## Danio rerio myoz1b Myozenin 1b [Q6DHF0]

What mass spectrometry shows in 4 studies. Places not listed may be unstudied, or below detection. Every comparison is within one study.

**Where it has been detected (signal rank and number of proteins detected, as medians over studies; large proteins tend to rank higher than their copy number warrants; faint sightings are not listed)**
* larval trunk — rank 240 of 5700 (1 study)
* larva — rank 340 of 3700 (2 studies, 160 to 530)
* embryo — rank 260 of 1500 (1 study)